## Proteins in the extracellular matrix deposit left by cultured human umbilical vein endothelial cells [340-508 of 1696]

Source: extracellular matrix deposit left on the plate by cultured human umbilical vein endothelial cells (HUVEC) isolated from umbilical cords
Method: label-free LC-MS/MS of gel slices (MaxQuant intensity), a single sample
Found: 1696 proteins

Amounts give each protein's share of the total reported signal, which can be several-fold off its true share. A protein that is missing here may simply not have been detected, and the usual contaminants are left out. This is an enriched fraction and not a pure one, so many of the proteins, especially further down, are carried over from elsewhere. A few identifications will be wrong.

Proliferation-associated protein 2G4 (PA2G4) [Q9UQ80]  0.021%, usual location: cytoplasm and nucleus
Unconventional myosin-Id (MYO1D) [O94832]  0.021%, usual location: cytoplasm and perikaryon
Actin-related protein 3 (ACTR3) [P61158]  0.021%, usual location: cytoplasm and cytoskeleton
Rab GDP dissociation inhibitor beta (GDI2) [P50395]  0.021%, usual location: cytoplasm and membrane
Filamin-binding LIM protein 1 (FBLIM1) [Q8WUP2]  0.021%, usual location: cell junction and focal adhesion
Septin-7 (SEPTIN7) [Q16181]  0.021%, usual location: cytoplasm and chromosome
Coatomer subunit alpha (COPA) [P53621]  0.021%, usual location: cytoplasm and Golgi
CD63 antigen (CD63) [P08962]  0.021%, usual location: cell membrane and lysosome
Spliceosome RNA helicase DDX39B (DDX39B) [Q13838]  0.02%, usual location: nucleus and cytoplasm
Small ribosomal subunit protein uS15 (RPS13) [P62277]  0.02%, usual location: cytoplasm and nucleus
Voltage-gated monoatomic cation channel TMEM109 (TMEM109) [Q9BVC6]  0.02%, usual location: nucleus and endoplasmic reticulum
Peroxidasin homolog (PXDN) [Q92626]  0.02%, usual location: secreted and extracellular space
Aspartate aminotransferase, mitochondrial (GOT2) [P00505]  0.02%, usual location: mitochondrion and cell membrane
Importin-5 (IPO5) [O00410]  0.02%, usual location: cytoplasm and nucleus
Serine-threonine kinase receptor-associated protein (STRAP) [Q9Y3F4]  0.02%, usual location: cytoplasm and nucleus
Caspase-3 (CASP3) [P42574]  0.02%, usual location: cytoplasm
Ubiquitin-fold modifier 1 (UFM1) [P61960]  0.02%, usual location: nucleus and cytoplasm
Hypoxia up-regulated protein 1 (HYOU1) [Q9Y4L1]  0.02%, usual location: endoplasmic reticulum
Transmembrane emp24 domain-containing protein 10 (TMED10) [P49755]  0.02%, usual location: endoplasmic reticulum and Golgi
Nicotinamide N-methyltransferase (NNMT) [P40261]  0.02%, usual location: cytoplasm
Small ribosomal subunit protein eS10 (RPS10/RPS10P5) [P46783]  0.02%, usual location: cytoplasm and nucleus
Hexokinase-1 (HK1) [P19367]  0.02%, usual location: mitochondrion and cytoplasm
14-3-3 protein beta/alpha (YWHAB) [P31946]  0.02%, usual location: cytoplasm and melanosome
Cell division control protein 42 homolog (CDC42) [P60953]  0.02%, usual location: cell membrane and cytoplasm
Eukaryotic translation initiation factor 3 subunit I (EIF3I) [Q13347]  0.02%, usual location: cytoplasm
Signal peptide peptidase (HM13) [Q8TCT9]  0.02%, usual location: endoplasmic reticulum and membrane
Importin subunit beta-1 (KPNB1) [Q14974]  0.019%, usual location: cytoplasm and nucleus
Serine hydroxymethyltransferase, mitochondrial (SHMT2) [P34897]  0.019%, usual location: mitochondrion and cytoplasm
Protein transport protein Sec23A (SEC23A) [Q15436]  0.019%, usual location: cytoplasmic vesicle and copii-coated vesicle membrane
Poly(rC)-binding protein 2 (PCBP2) [Q15366]  0.019%, usual location: nucleus and cytoplasm
14-3-3 protein gamma (YWHAG) [P61981]  0.019%, usual location: cytoplasm and cytosol
FH1/FH2 domain-containing protein 1 (FHOD1) [Q9Y613]  0.019%, usual location: cytoplasm and cytoskeleton
Neutral amino acid transporter B(0) (SLC1A5) [Q15758]  0.019%, usual location: cell membrane and melanosome
Tensin-1 (TNS1) [Q9HBL0]  0.019%, usual location: cell surface and cell junction
CD81 antigen (CD81) [P60033]  0.019%, usual location: cell membrane and basolateral cell membrane
Protein disulfide-isomerase A4 (PDIA4) [P13667]  0.019%, usual location: endoplasmic reticulum and melanosome
UDP-glucose 6-dehydrogenase (UGDH) [O60701]  0.018%
Nucleoside diphosphate kinase B (NME2) [P22392]  0.018%, usual location: cytoplasm and cell projection
Eukaryotic translation initiation factor 3 subunit E (EIF3E) [P60228]  0.018%, usual location: cytoplasm and nucleus
Large ribosomal subunit protein uL2 (RPL8) [P62917]  0.018%, usual location: cytoplasm
Actin-related protein 2/3 complex subunit 1B (ARPC1B) [O15143]  0.018%, usual location: cytoplasm and cytoskeleton
Thioredoxin-related transmembrane protein 1 (TMX1) [Q9H3N1]  0.018%, usual location: endoplasmic reticulum and mitochondrion
Protein disulfide-isomerase A6 (PDIA6) [Q15084]  0.018%, usual location: endoplasmic reticulum and cell membrane
Syntaxin-12 (STX12) [Q86Y82]  0.018%, usual location: endosome membrane and Golgi
Complement decay-accelerating factor (CD55) [P08174]  0.018%, usual location: cell membrane and secreted
Isocitrate dehydrogenase [NADP], mitochondrial (IDH2) [P48735]  0.018%, usual location: mitochondrion
Matrix metalloproteinase-14 (MMP14) [P50281]  0.017%, usual location: cell membrane and melanosome
Golgi apparatus protein 1 (GLG1) [Q92896]  0.017%, usual location: Golgi and cytoplasm
Large ribosomal subunit protein uL22 (RPL17) [P18621]  0.017%, usual location: cytoplasm
Calpain small subunit 1 (CAPNS1) [P04632]  0.017%, usual location: cytoplasm and cell membrane
Valine--tRNA ligase (VARS1) [P26640]  0.017%
ATP-citrate synthase (ACLY) [P53396]  0.017%, usual location: cytoplasm and cytosol
Dolichyl-diphosphooligosaccharide--protein glycosyltransferase subunit STT3A (STT3A) [P46977]  0.017%, usual location: endoplasmic reticulum
ATPase family AAA domain-containing protein 3A (ATAD3A) [Q9NVI7]  0.017%, usual location: mitochondrion
AP-2 complex subunit beta (AP2B1) [P63010]  0.017%, usual location: cell membrane and membrane
Small ribosomal subunit protein eS21 (RPS21) [P63220]  0.017%, usual location: cytoplasm and cytosol
Kinesin-1 heavy chain (KIF5B) [P33176]  0.017%, usual location: cytoplasm and cytoskeleton
Delta-1-pyrroline-5-carboxylate synthase (ALDH18A1) [P54886]  0.017%, usual location: mitochondrion
2',3'-cyclic-nucleotide 3'-phosphodiesterase (CNP) [P09543]  0.017%, usual location: membrane and melanosome
Platelet-activating factor acetylhydrolase IB subunit beta (PAFAH1B1) [P43034]  0.017%, usual location: cytoplasm and cytoskeleton
Protein S100-A6 (S100A6) [P06703]  0.016%, usual location: nucleus and cytoplasm
Small ribosomal subunit protein eS12 (RPS12) [P25398]  0.016%, usual location: cytoplasm and nucleus
Histone H1.2 (H1-2/H1-4/H1-3) [P16403]  0.016%, usual location: nucleus and chromosome
NADH-cytochrome b5 reductase 3 (CYB5R3) [P00387]  0.016%, usual location: endoplasmic reticulum and mitochondrion
PDZ and LIM domain protein 5 (PDLIM5) [Q96HC4]  0.016%, usual location: postsynaptic density and presynapse
Deoxyribonuclease-1-like 1 (DNASE1L1) [P49184]  0.016%, usual location: endoplasmic reticulum
Kinesin-like protein KIF2B (KIF2B) [Q8N4N8]  0.016%, usual location: cytoplasm and cytoskeleton
Electron transfer flavoprotein subunit beta (ETFB) [P38117]  0.016%, usual location: mitochondrion
ATP synthase F(1) complex subunit gamma, mitochondrial (ATP5F1C) [P36542]  0.016%, usual location: mitochondrion
Endothelin-converting enzyme 1 (ECE1) [P42892]  0.016%, usual location: cell membrane
F-actin-capping protein subunit alpha-2 (CAPZA2) [P47755]  0.016%
Heat shock 70 kDa protein 1A/1B (HSPA1A) [P08107]  0.016%
Junctional adhesion molecule A (F11R) [Q9Y624]  0.016%, usual location: cell junction and tight junction
Calponin-2 (CNN2) [Q99439]  0.016%
Testican-1 (SPOCK1) [Q08629]  0.015%, usual location: secreted and extracellular space
Intercellular adhesion molecule 2 (ICAM2) [P13598]  0.015%, usual location: membrane and cell projection
Caldesmon (CALD1) [Q05682]  0.015%, usual location: cytoplasm and cytoskeleton
Fibrillin-2 (FBN2) [P35556]  0.015%, usual location: secreted and extracellular space
Junction plakoglobin (JUP) [P14923]  0.015%, usual location: cell junction and adherens junction
Heterogeneous nuclear ribonucleoprotein Q (SYNCRIP) [O60506]  0.015%, usual location: cytoplasm and microsome
Programmed cell death 6-interacting protein (PDCD6IP) [Q8WUM4]  0.015%, usual location: cytoplasm and cytosol
Sulfotransferase 1E1 (SULT1E1) [P49888]  0.015%, usual location: cytoplasm and cytosol
Transmembrane protein 43 (TMEM43) [Q9BTV4]  0.015%, usual location: endoplasmic reticulum and nucleus
Atlastin-3 (ATL3) [Q6DD88]  0.015%, usual location: endoplasmic reticulum
Tyrosine-protein kinase Yes (YES1) [P07947]  0.015%, usual location: cell membrane and cytoplasm
Probable ATP-dependent RNA helicase DDX17 (DDX17) [Q92841]  0.015%, usual location: nucleus and nucleolus
Serine/threonine-protein phosphatase PP1-alpha catalytic subunit (PPP1CA) [P62136]  0.015%, usual location: cytoplasm and nucleus
Large ribosomal subunit protein eL15 (RPL15) [P61313]  0.015%, usual location: cytoplasm
Large ribosomal subunit protein eL6 (RPL6) [Q02878]  0.015%, usual location: cytoplasm and cytosol
Malate dehydrogenase, cytoplasmic (MDH1) [P40925]  0.015%, usual location: cytoplasm and cytosol
Coatomer subunit beta' (COPB2) [P35606]  0.015%, usual location: cytoplasm and cytosol
Actin-related protein 2/3 complex subunit 2 (ARPC2) [O15144]  0.015%, usual location: cytoplasm and cytoskeleton
EMILIN-1 (EMILIN1) [Q9Y6C2]  0.015%, usual location: secreted and extracellular space
Large ribosomal subunit protein eL20 (RPL18A) [Q02543]  0.015%, usual location: cytoplasm
Isoleucine--tRNA ligase, cytoplasmic (IARS1) [P41252]  0.015%, usual location: cytoplasm and cytosol
Procollagen-lysine,2-oxoglutarate 5-dioxygenase 1 (PLOD1) [Q02809]  0.015%, usual location: rough endoplasmic reticulum membrane
Transmembrane emp24 domain-containing protein 2 (TMED2) [Q15363]  0.015%, usual location: cytoplasmic vesicle membrane and cytoplasmic vesicle
Vesicle-associated membrane protein-associated protein A (VAPA) [Q9P0L0]  0.015%, usual location: endoplasmic reticulum and cell membrane
Large ribosomal subunit protein uL23 (RPL23A) [P62750]  0.015%, usual location: cytoplasm and nucleus
Complement factor H (CFH) [P08603]  0.015%, usual location: secreted
ADP/ATP translocase 3 (SLC25A6) [P12236]  0.015%, usual location: mitochondrion and membrane
Golgi-associated plant pathogenesis-related protein 1 (GLIPR2) [Q9H4G4]  0.015%, usual location: Golgi
Vigilin (HDLBP) [Q00341]  0.014%, usual location: cytoplasm and nucleus
26S proteasome regulatory subunit 7 (PSMC2) [P35998]  0.014%, usual location: cytoplasm
Histone H2A type 1-J (H2AC14/H2AC12/H2AJ/…) [Q99878]  0.014%, usual location: nucleus and chromosome
Coronin-1C (CORO1C) [Q9ULV4]  0.014%, usual location: cell membrane and cell projection
Small ribosomal subunit protein uS19 (RPS15) [P62841]  0.014%, usual location: cytoplasm
X-ray repair cross-complementing protein 6 (XRCC6) [P12956]  0.014%, usual location: nucleus and chromosome
Ras-related protein Rab-10 (RAB10) [P61026]  0.014%, usual location: cytoplasmic vesicle membrane and Golgi
72 kDa type IV collagenase (MMP2) [P08253]  0.014%, usual location: secreted and extracellular space
Polypeptide N-acetylgalactosaminyltransferase 1 (GALNT1) [Q10472]  0.014%, usual location: Golgi and secreted
Mitogen-activated protein kinase 1 (MAPK1) [P28482]  0.014%, usual location: cytoplasm and cytoskeleton
Tropomyosin alpha-4 chain (TPM4) [P67936]  0.014%, usual location: cytoplasm and cytoskeleton
3-ketoacyl-CoA thiolase, mitochondrial (ACAA2) [P42765]  0.014%, usual location: mitochondrion
RuvB-like 2 (RUVBL2) [Q9Y230]  0.014%, usual location: nucleus and nucleoplasm
Translationally-controlled tumor protein (TPT1) [P13693]  0.014%, usual location: cytoplasm
ATP-binding cassette sub-family E member 1 (ABCE1) [P61221]  0.014%, usual location: cytoplasm and mitochondrion
Leukocyte surface antigen CD47 (CD47) [Q08722]  0.014%, usual location: cell membrane
Peroxiredoxin-5, mitochondrial (PRDX5) [P30044]  0.014%, usual location: mitochondrion and cytoplasm
Peptidyl-prolyl cis-trans isomerase FKBP11 (FKBP11) [Q9NYL4]  0.014%, usual location: membrane
Drebrin (DBN1) [Q16643]  0.014%, usual location: cytoplasm and cell projection
Stalled ribosome sensor GCN1 (GCN1) [Q92616]  0.014%, usual location: cytoplasm
Cytoplasmic dynein 1 intermediate chain 2 (DYNC1I2) [Q13409]  0.014%, usual location: cytoplasm and cytoskeleton
Mitotic checkpoint protein BUB3 (BUB3) [O43684]  0.013%, usual location: nucleus and chromosome
Plexin-D1 (PLXND1) [Q9Y4D7]  0.013%, usual location: cell membrane and cell projection
Caveolin-1 (CAV1) [Q03135]  0.013%, usual location: Golgi and cell membrane
Paxillin (PXN) [P49023]  0.013%, usual location: cytoplasm and cytoskeleton
Prosaposin (PSAP) [P07602]  0.013%, usual location: lysosome and secreted
Collagen alpha-1(VIII) chain (COL8A1) [P27658]  0.013%, usual location: secreted and extracellular space
Erlin-2 (ERLIN2) [O94905]  0.013%, usual location: endoplasmic reticulum
Ras-related protein R-Ras2 (RRAS2) [P62070]  0.013%, usual location: cell membrane and Golgi
Peroxiredoxin-2 (PRDX2) [P32119]  0.013%, usual location: cytoplasm
Nidogen-2 (NID2) [Q14112]  0.013%, usual location: secreted and extracellular space
GTPase HRas (HRAS) [P01112]  0.013%, usual location: cell membrane and Golgi
Follistatin-related protein 1 (FSTL1) [Q12841]  0.013%, usual location: secreted
Neutral cholesterol ester hydrolase 1 (NCEH1) [Q6PIU2]  0.013%, usual location: cell membrane and microsome
Protocadherin Fat 1 (FAT1) [Q14517]  0.013%, usual location: cell membrane and nucleus
Lamin-B1 (LMNB1) [P20700]  0.013%, usual location: nucleus
Alpha-parvin (PARVA) [Q9NVD7]  0.013%, usual location: cell junction and focal adhesion
Putative ribosomal protein eS26-like (RPS26P11/RPS26) [Q5JNZ5]  0.013%
Tropomyosin alpha-3 chain (TPM3) [P06753]  0.013%, usual location: cytoplasm and cytoskeleton
Matrilin-2 (MATN2) [O00339]  0.013%, usual location: secreted
Protein RCC2 (RCC2) [Q9P258]  0.013%, usual location: nucleus and nucleolus
Ras-related protein Rab-5A (RAB5A) [P20339]  0.012%, usual location: cell membrane and early endosome membrane
Large ribosomal subunit protein uL6 (RPL9) [P32969]  0.012%, usual location: cytoplasm
Synaptobrevin homolog YKT6 (YKT6) [O15498]  0.012%, usual location: cytoplasm and cytosol
Adenine phosphoribosyltransferase (APRT) [P07741]  0.012%, usual location: cytoplasm
Histidine-rich glycoprotein (HRG) [P04196]  0.012%, usual location: secreted
Cytosol aminopeptidase (LAP3) [P28838]  0.012%, usual location: cytoplasm
Heterogeneous nuclear ribonucleoprotein A3 (HNRNPA3) [P51991]  0.012%, usual location: nucleus
Collagen alpha-1(I) chain (COL1A1) [P02452]  0.012%, usual location: secreted and extracellular space
Large ribosomal subunit protein eL18 (RPL18) [Q07020]  0.012%, usual location: cytoplasm and cytosol
Sulfhydryl oxidase 1 (QSOX1) [O00391]  0.012%, usual location: Golgi and secreted
Laminin subunit alpha-4 (LAMA4) [Q16363]  0.012%, usual location: secreted and extracellular space
Aldehyde dehydrogenase 1A1 (ALDH1A1) [P00352]  0.012%, usual location: cytoplasm and cytosol
Ras-related C3 botulinum toxin substrate 2 (RAC2) [P15153]  0.012%, usual location: cytoplasm
26S proteasome non-ATPase regulatory subunit 3 (PSMD3) [O43242]  0.012%
Myc target protein 1 (MYCT1) [Q8N699]  0.012%, usual location: nucleus
Large ribosomal subunit protein eL22 (RPL22) [P35268]  0.012%, usual location: cytoplasm
Serine/threonine-protein phosphatase 2A 65 kDa regulatory subunit A alpha isoform (PPP2R1A) [P30153]  0.012%, usual location: cytoplasm and nucleus
Periostin (POSTN) [Q15063]  0.012%, usual location: Golgi and secreted
Monofunctional C1-tetrahydrofolate synthase, mitochondrial (MTHFD1L) [Q6UB35]  0.011%, usual location: mitochondrion
Vacuolar protein sorting-associated protein 29 (VPS29) [Q9UBQ0]  0.011%, usual location: cytoplasm and membrane
Galectin-7 (LGALS7) [P47929]  0.011%, usual location: cytoplasm and nucleus
Coatomer subunit delta (ARCN1) [P48444]  0.011%, usual location: cytoplasm and Golgi
Zinc-alpha-2-glycoprotein (AZGP1) [P25311]  0.011%, usual location: secreted
Ubiquitin carboxyl-terminal hydrolase 7 (USP7) [Q93009]  0.011%, usual location: nucleus and cytoplasm
Eukaryotic translation initiation factor 3 subunit L (EIF3L) [Q9Y262]  0.011%, usual location: cytoplasm
Rho-related GTP-binding protein RhoG (RHOG) [P84095]  0.011%, usual location: cell membrane